# Tazemetostat versus vehicle in human CD4+ T cells infected with wild-type HIV-1

Human CD4+ T cells were infected in vitro with wild-type HIV-1 and treated with tazemetostat or with the DMSO vehicle. Tazemetostat is an approved inhibitor of EZH2, the methyltransferase of Polycomb repressive complex 2, which silences genes by trimethylating histone H3 lysine 27. The study proposes that EZH2 helps infected cells resist killing by cytotoxic T cells, partly by keeping MHC class I expression low.

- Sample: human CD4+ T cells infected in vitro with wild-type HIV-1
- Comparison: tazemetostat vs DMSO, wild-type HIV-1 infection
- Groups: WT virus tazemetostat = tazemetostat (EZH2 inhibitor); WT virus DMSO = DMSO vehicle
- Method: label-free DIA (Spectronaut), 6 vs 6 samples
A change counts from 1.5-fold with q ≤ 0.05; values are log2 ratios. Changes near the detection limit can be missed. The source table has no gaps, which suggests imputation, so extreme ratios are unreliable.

Of 4932 proteins tested, 139 were higher and 203 lower in “WT virus tazemetostat” than in “WT virus DMSO”.

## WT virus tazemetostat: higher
Gene name,Protein name,Log2 fold change,Consistent replicates
GZMB,Granzyme B,+2.3,6/6
CDKN2A,Cyclin-dependent kinase inhibitor 2A,+2.0,6/6
H1-0,Histone H1.0,+1.8,6/6
CTSL,Procathepsin L,+1.8,6/6
MCC,Colorectal mutant cancer protein,+1.8,6/6
HSPB1,Heat shock protein beta-1,+1.6,6/6
TNFRSF18,Tumor necrosis factor receptor superfamily member 18,+1.6,6/6
AKR1C3,Aldo-keto reductase family 1 member C3,+1.5,6/6
STX3,Syntaxin-3,+1.5,6/6
SULT1B1,Sulfotransferase 1B1,+1.4,6/6
ABCB1,ATP-dependent translocase ABCB1,+1.4,6/6
SIAE,Sialate O-acetylesterase,+1.4,6/6
GZMA,Granzyme A,+1.3,6/6
CKAP4,Cytoskeleton-associated protein 4,+1.3,6/6
RETSAT,"All-trans-retinol 13,14-reductase",+1.3,6/6
CD7,T-cell antigen CD7,+1.3,6/6
H1-4,Histone H1.4,+1.2,6/6
PDLIM5,PDZ and LIM domain protein 5,+1.2,6/6
PLEKHA1,Pleckstrin homology domain-containing family A member 1,+1.2,6/6
LMNA,Prelamin-A/C,+1.2,6/6
TST,Thiosulfate sulfurtransferase,+1.2,6/6
RHOC,Rho-related GTP-binding protein RhoC,+1.2,6/6
PLXNB2,Plexin-B2,+1.2,6/6
FBP1,"Fructose-1,6-bisphosphatase 1",+1.1,6/6
CTSD,Cathepsin D,+1.1,6/6
SCARB2,Lysosome membrane protein 2,+1.1,6/6
NCEH1,Neutral cholesterol ester hydrolase 1,+1.1,6/6
PTPN12,Tyrosine-protein phosphatase non-receptor type 12,+1.1,6/6
EPB41L2,Band 4.1-like protein 2,+1.0,6/6
H1-10,Histone H1.10,+1.0,6/6
FSCN1,Fascin,+1.0,6/6
LZTFL1,Leucine zipper transcription factor-like protein 1,+1.0,6/6
VWA5A,von Willebrand factor A domain-containing protein 5A,+1.0,6/6
NEU1,Sialidase-1,+1.0,6/6
RETREG3,Reticulophagy regulator 3,+1.0,6/6
MECP2,Methyl-CpG-binding protein 2,+1.0,6/6
PCYOX1,Prenylcysteine oxidase 1,+0.9,6/6
NPC2,NPC intracellular cholesterol transporter 2,+0.9,6/6
ERMP1,Endoplasmic reticulum metallopeptidase 1,+0.9,6/6
MYH10,Myosin-10,+0.9,6/6
C4A,Complement C4-A,+0.9,6/6
FHL1,Four and a half LIM domains protein 1,+0.9,5/6
PSTPIP2,Proline-serine-threonine phosphatase-interacting protein 2,+0.9,6/6
CLYBL,"Citramalyl-CoA lyase, mitochondrial",+0.9,6/6
GSN,Gelsolin,+0.9,6/6
CTBS,Di-N-acetylchitobiase,+0.9,6/6
STXBP1,Syntaxin-binding protein 1,+0.9,5/6
STOM,Stomatin,+0.9,6/6
ITGA2,Integrin alpha-2,+0.9,6/6
ERCC5,DNA excision repair protein ERCC-5,+0.9,6/6
LAMP1,Lysosome-associated membrane glycoprotein 1,+0.9,6/6
SGSH,N-sulphoglucosamine sulphohydrolase,+0.9,6/6
MB21D2,Nucleotidyltransferase MB21D2,+0.9,6/6
CORO1C,Coronin-1C,+0.9,6/6
FBLN1,Fibulin-1,+0.9,6/6
SLC2A3,"Solute carrier family 2, facilitated glucose transporter member 3",+0.9,6/6
ZNF22,Zinc finger protein 22,+0.8,6/6
GIMAP5,GTPase IMAP family member 5,+0.8,6/6
RRAGA,Ras-related GTP-binding protein A,+0.8,6/6
ICAM1,Intercellular adhesion molecule 1,+0.8,6/6
AFDN,Afadin,+0.8,6/6
GYG1,Glycogenin-1,+0.8,6/6
GAA,Lysosomal alpha-glucosidase,+0.8,6/6
DLG3,Disks large homolog 3,+0.8,6/6
SCCPDH,Saccharopine dehydrogenase-like oxidoreductase,+0.8,6/6
TMIGD2,Transmembrane and immunoglobulin domain-containing protein 2,+0.8,5/6
ARRB1,Beta-arrestin-1,+0.8,6/6
PALS2,Protein PALS2,+0.8,6/6
MLYCD,"Malonyl-CoA decarboxylase, mitochondrial",+0.8,6/6
ITGA6,Integrin alpha-6,+0.8,5/6
PDIA5,Protein disulfide-isomerase A5,+0.8,6/6
SLFN11,Schlafen family member 11,+0.8,6/6
PIP4P1,"Type 1 phosphatidylinositol 4,5-bisphosphate 4-phosphatase",+0.8,6/6
COL6A1,Collagen alpha-1(VI) chain,+0.8,6/6
FUNDC2,FUN14 domain-containing protein 2,+0.8,6/6
ENDOD1,Endonuclease domain-containing 1 protein,+0.8,6/6
TPP1,Tripeptidyl-peptidase 1,+0.8,6/6
MBP,Myelin basic protein,+0.8,6/6
GCLC,Glutamate--cysteine ligase catalytic subunit,+0.8,6/6
HS2ST1,Heparan sulfate 2-O-sulfotransferase 1,+0.8,6/6
FUT8,"Alpha-(1,6)-fucosyltransferase",+0.7,5/6
IL18R1,Interleukin-18 receptor 1,+0.7,6/6
C3,Complement C3,+0.7,6/6
SKAP2,Src kinase-associated phosphoprotein 2,+0.7,5/6
GALNT2,Polypeptide N-acetylgalactosaminyltransferase 2,+0.7,6/6
CTSA,Lysosomal protective protein,+0.7,6/6
TIMP1,Metalloproteinase inhibitor 1,+0.7,6/6
KLHL36,Kelch-like protein 36,+0.7,6/6
GPD2,"Glycerol-3-phosphate dehydrogenase, mitochondrial",+0.7,6/6
LNPK,Endoplasmic reticulum junction formation protein lunapark,+0.7,6/6
TCIRG1,V-type proton ATPase 116 kDa subunit a 3,+0.7,6/6
DLGAP4,Disks large-associated protein 4,+0.7,6/6
FYTTD1,UAP56-interacting factor,+0.7,6/6
ALG2,"Alpha-1,3/1,6-mannosyltransferase ALG2",+0.7,6/6
STX7,Syntaxin-7,+0.7,6/6
NFATC3,"Nuclear factor of activated T-cells, cytoplasmic 3",+0.7,6/6
RBMXL1,"RNA binding motif protein, X-linked-like-1",+0.7,6/6
F10,Coagulation factor X,+0.7,6/6
PPP3CA,Protein phosphatase 3 catalytic subunit alpha,+0.7,6/6
PBXIP1,Pre-B-cell leukemia transcription factor-interacting protein 1,+0.7,6/6
CMAS,N-acylneuraminate cytidylyltransferase,+0.7,6/6
ARFIP1,Arfaptin-1,+0.7,6/6
SERPINF1,Pigment epithelium-derived factor,+0.7,6/6
WDR91,WD repeat-containing protein 91,+0.7,6/6
PURA,Transcriptional activator protein Pur-alpha,+0.7,6/6
SNRK,SNF-related serine/threonine-protein kinase,+0.7,6/6
ITPR2,"Inositol 1,4,5-trisphosphate-gated calcium channel ITPR2",+0.7,6/6
SNX9,Sorting nexin-9,+0.7,6/6
PTGR3,Prostaglandin reductase 3,+0.7,6/6
KDSR,3-ketodihydrosphingosine reductase,+0.7,6/6
GLRX5,"Glutaredoxin-related protein 5, mitochondrial",+0.7,6/6
SERPINB8,Serpin B8,+0.7,6/6
POLR3A,DNA-directed RNA polymerase III subunit RPC1,+0.6,6/6
TMEM43,Transmembrane protein 43,+0.6,6/6
FAHD1,"Oxaloacetate tautomerase FAHD1, mitochondrial",+0.6,6/6
CRYL1,Lambda-crystallin homolog,+0.6,5/6
SKP1,S-phase kinase-associated protein 1,+0.6,6/6
RRAS,Ras-related protein R-Ras,+0.6,6/6
NT5C3A,Cytosolic 5'-nucleotidase 3A,+0.6,6/6
COQ8A,"Atypical kinase COQ8A, mitochondrial",+0.6,6/6
IMPA1,Inositol monophosphatase 1,+0.6,6/6
MLEC,Malectin,+0.6,6/6
C8orf82,UPF0598 protein C8orf82,+0.6,6/6
SERPINB1,Leukocyte elastase inhibitor,+0.6,6/6
CTSC,Dipeptidyl peptidase 1,+0.6,6/6
ITPR3,"Inositol 1,4,5-trisphosphate-gated calcium channel ITPR3",+0.6,6/6
ANK3,Ankyrin-3,+0.6,5/6
PAK1IP1,p21-activated protein kinase-interacting protein 1,+0.6,6/6
GDE1,Glycerophosphodiester phosphodiesterase 1,+0.6,6/6
PTER,N-acetyltaurine hydrolase,+0.6,6/6
GIMAP1,GTPase IMAP family member 1,+0.6,6/6
LEMD2,LEM domain-containing protein 2,+0.6,6/6
GPHN,Gephyrin,+0.6,5/6
TPMT,Thiopurine S-methyltransferase,+0.6,6/6
SQSTM1,Sequestosome-1,+0.6,6/6
PTPRJ,Receptor-type tyrosine-protein phosphatase eta,+0.6,6/6
NMNAT1,Nicotinamide/nicotinic acid mononucleotide adenylyltransferase 1,+0.6,6/6
ICAM3,Intercellular adhesion molecule 3,+0.6,6/6
LNPEP,Leucyl-cystinyl aminopeptidase,+0.6,6/6

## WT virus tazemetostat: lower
Gene name,Description,Log2 fold change,Consistent replicates
CHAF1A,Chromatin assembly factor 1 subunit A,-2.0,6/6
PCLAF,PCNA-associated factor,-1.8,6/6
ZWILCH,Protein zwilch homolog,-1.8,6/6
RRM2,Ribonucleoside-diphosphate reductase subunit M2,-1.7,6/6
PBK,Lymphokine-activated killer T-cell-originated protein kinase,-1.6,6/6
DPH5,Diphthine methyl ester synthase,-1.6,6/6
CDCA8,Borealin,-1.5,6/6
ICOS,Inducible T-cell costimulator,-1.5,6/6
TTC5,Tetratricopeptide repeat protein 5,-1.5,6/6
CKS1B,Cyclin-dependent kinases regulatory subunit 1,-1.4,6/6
UBE2C,Ubiquitin-conjugating enzyme E2 C,-1.4,6/6
PRKAR1B,cAMP-dependent protein kinase type I-beta regulatory subunit,-1.4,6/6
TPX2,Targeting protein for Xklp2,-1.4,6/6
PRIM2,DNA primase large subunit,-1.4,6/6
ASF1B,Histone chaperone ASF1B,-1.3,6/6
SPC25,Kinetochore protein Spc25,-1.3,6/6
TYMS,Thymidylate synthase,-1.3,6/6
MBD3,Methyl-CpG-binding domain protein 3,-1.3,6/6
MED4,Mediator of RNA polymerase II transcription subunit 4,-1.3,6/6
DLGAP5,Disks large-associated protein 5,-1.3,6/6
KPNA2,Importin subunit alpha-1,-1.2,6/6
LIME1,Lck-interacting transmembrane adapter 1,-1.2,6/6
HELLS,Lymphoid-specific helicase,-1.2,6/6
RRM1,Ribonucleoside-diphosphate reductase large subunit,-1.2,6/6
NIP7,60S ribosome subunit biogenesis protein NIP7 homolog,-1.2,6/6
RACGAP1,Rac GTPase-activating protein 1,-1.2,6/6
NCAPH,Condensin complex subunit 2,-1.2,6/6
UBE2S,Ubiquitin-conjugating enzyme E2 S,-1.2,6/6
HSPBP1,Hsp70-binding protein 1,-1.1,6/6
RCN2,Reticulocalbin-2,-1.1,6/6
ALG5,Dolichyl-phosphate beta-glucosyltransferase,-1.1,5/6
RBM38,RNA-binding protein 38,-1.1,6/6
CCNB1,G2/mitotic-specific cyclin-B1,-1.1,6/6
XPO6,Exportin-6,-1.1,6/6
UHRF1,E3 ubiquitin-protein ligase UHRF1,-1.1,6/6
SLX9,Ribosome biogenesis protein SLX9 homolog,-1.1,6/6
HAUS1,HAUS augmin-like complex subunit 1,-1.1,6/6
NCAPD2,Condensin complex subunit 1,-1.1,6/6
SLC1A5,Neutral amino acid transporter B(0),-1.1,6/6
SETDB1,Histone-lysine N-methyltransferase SETDB1,-1.1,6/6
INCENP,Inner centromere protein,-1.1,6/6
TTC33,Tetratricopeptide repeat protein 33,-1.1,6/6
ANAPC16,Anaphase-promoting complex subunit 16,-1.0,6/6
CHTF18,Chromosome transmission fidelity protein 18 homolog,-1.0,6/6
MOCS2,Molybdopterin synthase catalytic subunit,-1.0,6/6
RIOK2,Serine/threonine-protein kinase RIO2,-1.0,6/6
MAP3K1,Mitogen-activated protein kinase kinase kinase 1,-1.0,6/6
TADA2B,Transcriptional adapter 2-beta,-1.0,6/6
SPC24,Kinetochore protein Spc24,-1.0,6/6
DDHD1,Phospholipase DDHD1,-1.0,6/6
MARCKSL1,MARCKS-related protein,-1.0,6/6
DCTPP1,dCTP pyrophosphatase 1,-1.0,6/6
PPP2R1B,Serine/threonine-protein phosphatase 2A 65 kDa regulatory subunit A beta isoform,-1.0,6/6
FANCI,Fanconi anemia group I protein,-1.0,6/6
DUT,"Deoxyuridine 5'-triphosphate nucleotidohydrolase, mitochondrial",-1.0,6/6
EIF1,Eukaryotic translation initiation factor 1,-1.0,6/6
TOP2A,DNA topoisomerase 2-alpha,-1.0,6/6
SMC4,Structural maintenance of chromosomes protein 4,-1.0,6/6
EZH2,Histone-lysine N-methyltransferase EZH2,-0.9,6/6
PDCL3,Phosducin-like protein 3,-0.9,6/6
SMC2,Structural maintenance of chromosomes protein 2,-0.9,6/6
OGFOD1,Prolyl 3-hydroxylase OGFOD1,-0.9,6/6
CHAF1B,Chromatin assembly factor 1 subunit B,-0.9,6/6
MTO1,"5-taurinomethyluridine-[tRNA] synthase subunit MTO1, mitochondrial",-0.9,6/6
TADA3,Transcriptional adapter 3,-0.9,6/6
RPS15,Small ribosomal subunit protein uS19,-0.9,6/6
NCKIPSD,NCK-interacting protein with SH3 domain,-0.9,6/6
CEP78,Centrosomal protein of 78 kDa,-0.9,6/6
UBE2G2,Ubiquitin-conjugating enzyme E2 G2,-0.9,6/6
TFDP1,Transcription factor Dp-1,-0.9,6/6
NCAPD3,Condensin-2 complex subunit D3,-0.9,6/6
MRM1,"rRNA methyltransferase 1, mitochondrial",-0.9,6/6
GRWD1,Glutamate-rich WD repeat-containing protein 1,-0.9,6/6
CEP97,Centrosomal protein of 97 kDa,-0.9,6/6
PDCD5,Programmed cell death protein 5,-0.9,6/6
SCO1,"Protein SCO1 homolog, mitochondrial",-0.9,6/6
AURKB,Aurora kinase B,-0.9,6/6
KDM1B,Lysine-specific histone demethylase 2,-0.9,6/6
GLA,Alpha-galactosidase A,-0.9,6/6
HAUS8,HAUS augmin-like complex subunit 8,-0.9,6/6
SUV39H1,Histone-lysine N-methyltransferase SUV39H1,-0.9,6/6
MIF4GD,MIF4G domain-containing protein,-0.9,6/6
CASP9,Caspase-9,-0.9,6/6
NAA40,N-alpha-acetyltransferase 40,-0.8,6/6
SHCBP1,SHC SH2 domain-binding protein 1,-0.8,6/6
HAUS4,HAUS augmin-like complex subunit 4,-0.8,6/6
TRMT2A,tRNA (uracil-5-)-methyltransferase homolog A,-0.8,6/6
COPS3,COP9 signalosome complex subunit 3,-0.8,6/6
GNPNAT1,Glucosamine 6-phosphate N-acetyltransferase,-0.8,6/6
RPL39/RPL39P5,Large ribosomal subunit protein eL39,-0.8,6/6
POLA1,DNA polymerase alpha catalytic subunit,-0.8,6/6
NCAPG2,Condensin-2 complex subunit G2,-0.8,6/6
CDK1,Cyclin-dependent kinase 1,-0.8,6/6
LIG1,DNA ligase 1,-0.8,6/6
KIF22,Kinesin-like protein KIF22,-0.8,6/6
ATAD2,ATPase family AAA domain-containing protein 2,-0.8,6/6
TACC3,Transforming acidic coiled-coil-containing protein 3,-0.8,6/6
DSCC1,Sister chromatid cohesion protein DCC1,-0.8,6/6
USP11,Ubiquitin carboxyl-terminal hydrolase 11,-0.8,6/6
NUDT1,Oxidized purine nucleoside triphosphate hydrolase,-0.8,6/6
BUD23,18S rRNA (guanine-N(7))-methyltransferase,-0.8,5/6
PRMT3,Protein arginine N-methyltransferase 3,-0.8,6/6
PARVG,Gamma-parvin,-0.8,6/6
BAZ2A,Bromodomain adjacent to zinc finger domain protein 2A,-0.8,6/6
PAXIP1,PAX-interacting protein 1,-0.8,6/6
RPS25,Small ribosomal subunit protein eS25,-0.8,6/6
PPP2R5D,Serine/threonine-protein phosphatase 2A 56 kDa regulatory subunit delta isoform,-0.8,6/6
RPL22,Large ribosomal subunit protein eL22,-0.8,6/6
ZW10,Centromere/kinetochore protein zw10 homolog,-0.8,6/6
CCP110,Centriolar coiled-coil protein of 110 kDa,-0.8,6/6
GINS2,DNA replication complex GINS protein PSF2,-0.8,6/6
PCM1,Pericentriolar material 1 protein,-0.8,6/6
GINS3,DNA replication complex GINS protein PSF3,-0.8,6/6
ESS2,Splicing factor ESS-2 homolog,-0.8,6/6
PTMA,Prothymosin alpha,-0.8,6/6
NDE1,Nuclear distribution protein nudE homolog 1,-0.7,6/6
KIF15,Kinesin-like protein KIF15,-0.7,6/6
KPNA3,Importin subunit alpha-4,-0.7,6/6
UBAP2,Ubiquitin-associated protein 2,-0.7,6/6
NSD2,Histone-lysine N-methyltransferase NSD2,-0.7,6/6
NCAPG,Condensin complex subunit 3,-0.7,6/6
SMN1,Survival motor neuron protein,-0.7,6/6
DDX20,Probable ATP-dependent RNA helicase DDX20,-0.7,6/6
POLE3,DNA polymerase epsilon subunit 3,-0.7,6/6
KIF20A,Kinesin-like protein KIF20A,-0.7,6/6
SHKBP1,SH3KBP1-binding protein 1,-0.7,6/6
CKAP2,Cytoskeleton-associated protein 2,-0.7,6/6
KIF2C,Kinesin-like protein KIF2C,-0.7,6/6
PPCDC,Phosphopantothenoylcysteine decarboxylase,-0.7,6/6
RNASEH2B,Ribonuclease H2 subunit B,-0.7,6/6
NSMCE3,Non-structural maintenance of chromosomes element 3 homolog,-0.7,6/6
CUSTOS,Protein CUSTOS,-0.7,6/6
NME1,Nucleoside diphosphate kinase A,-0.7,6/6
TUT1,Speckle targeted PIP5K1A-regulated poly(A) polymerase,-0.7,6/6
LSM1,U6 snRNA-associated Sm-like protein LSm1,-0.7,6/6
WDHD1,WD repeat and HMG-box DNA-binding protein 1,-0.7,6/6
RPL36,Large ribosomal subunit protein eL36,-0.7,6/6
C19orf47,Uncharacterized protein C19orf47,-0.7,6/6
TGFB1,Transforming growth factor beta-1 proprotein,-0.7,6/6
PDXDC1,Pyridoxal-dependent decarboxylase domain-containing protein 1,-0.7,5/6
MYBBP1A,Myb-binding protein 1A,-0.7,6/6
CCDC97,Coiled-coil domain-containing protein 97,-0.7,6/6
DHFR,Dihydrofolate reductase,-0.7,5/6
DNMT1,DNA (cytosine-5)-methyltransferase 1,-0.7,6/6
PTPMT1,Phosphatidylglycerophosphatase and protein-tyrosine phosphatase 1,-0.7,6/6
CDK2,Cyclin-dependent kinase 2,-0.7,6/6
CNOT10,CCR4-NOT transcription complex subunit 10,-0.7,6/6
NOP14,Nucleolar protein 14,-0.7,6/6
SDCBP,Syntenin-1,-0.7,6/6
ENY2,Transcription and mRNA export factor ENY2,-0.7,6/6
RPS18,Small ribosomal subunit protein uS13,-0.7,6/6
TMEM263,Transmembrane protein 263,-0.7,6/6
NDC80,Kinetochore protein NDC80 homolog,-0.7,6/6
UBAC1,Ubiquitin-associated domain-containing protein 1,-0.7,6/6
E2F4,Transcription factor E2F4,-0.7,6/6
THADA,tRNA (32-2'-O)-methyltransferase regulator THADA,-0.7,6/6
YRDC,Threonylcarbamoyl-AMP synthase,-0.7,6/6
CCDC86,Coiled-coil domain-containing protein 86,-0.7,6/6
DIMT1,Dimethyladenosine transferase,-0.7,6/6
RPS13,Small ribosomal subunit protein uS15,-0.7,6/6
MCM4,DNA replication licensing factor MCM4,-0.7,6/6
RTF2,Replication termination factor 2,-0.7,6/6
MKI67,Proliferation marker protein Ki-67,-0.7,6/6
POLA2,DNA polymerase alpha subunit B,-0.7,6/6
URB2,Unhealthy ribosome biogenesis protein 2 homolog,-0.7,6/6
INF2,Inverted formin-2,-0.7,6/6
CWF19L2,CWF19-like protein 2,-0.7,6/6
HIRIP3,HIRA-interacting protein 3,-0.7,6/6
IPO5,Importin-5,-0.6,6/6
ARMC6,Armadillo repeat-containing protein 6,-0.6,6/6
PRIM1,DNA primase small subunit,-0.6,6/6
TRIP13,Pachytene checkpoint protein 2 homolog,-0.6,6/6
IQSEC1,IQ motif and SEC7 domain-containing protein 1,-0.6,6/6
TOM1L2,TOM1-like protein 2,-0.6,6/6
ZNG1F/ZNG1C/ZNG1E/…,Zinc-regulated GTPase metalloprotein activator 1F,-0.6,6/6
UBE2L6,Ubiquitin/ISG15-conjugating enzyme E2 L6,-0.6,6/6
MIDEAS,Mitotic deacetylase-associated SANT domain protein,-0.6,6/6
POLR1D,"Protein POLR1D, isoform 2",-0.6,6/6
GID8,Glucose-induced degradation protein 8 homolog,-0.6,6/6
RFC5,Replication factor C subunit 5,-0.6,6/6
PSME3,Proteasome activator complex subunit 3,-0.6,6/6
DNM3,Dynamin-3,-0.6,6/6
NABP2,SOSS complex subunit B1,-0.6,6/6
CENPH,Centromere protein H,-0.6,6/6
VRK1,Serine/threonine-protein kinase VRK1,-0.6,6/6
SLBP,Histone RNA hairpin-binding protein,-0.6,6/6
CHAC2,Glutathione-specific gamma-glutamylcyclotransferase 2,-0.6,6/6
OTUD6B,Deubiquitinase OTUD6B,-0.6,6/6
MCM6,DNA replication licensing factor MCM6,-0.6,6/6
DAXX,Death domain-associated protein 6,-0.6,6/6
PPP2R5C,Serine/threonine-protein phosphatase 2A 56 kDa regulatory subunit gamma isoform,-0.6,6/6
MADD,MAP kinase-activating death domain protein,-0.6,6/6
RFC3,Replication factor C subunit 3,-0.6,6/6
HAT1,Histone acetyltransferase type B catalytic subunit,-0.6,6/6
KIF4A,Chromosome-associated kinesin KIF4A,-0.6,6/6
PCNA,Proliferating cell nuclear antigen,-0.6,6/6
PHF10,PHD finger protein 10,-0.6,6/6
NOLC1,Nucleolar and coiled-body phosphoprotein 1,-0.6,6/6
PRC1,Protein regulator of cytokinesis 1,-0.6,6/6
ERI1,3'-5' exoribonuclease 1,-0.6,5/6
RPL22L1,Ribosomal protein eL22-like,-0.6,6/6
EHMT2,Histone-lysine N-methyltransferase EHMT2,-0.6,6/6
FAM111A,Serine protease FAM111A,-0.6,6/6

Many of the proteins lower after treatment drive DNA replication and mitosis (RRM1, RRM2, TYMS, CHAF1A, TPX2, UBE2C, CDCA8), which points to slower proliferation. CDKN2A, a classic Polycomb-silenced locus encoding p16INK4a and p14ARF, rises almost fourfold, and granzymes A and B and the lysosomal cathepsins L and D also rise. Infected cultures mix productively infected and uninfected cells, so these shifts reflect the whole population.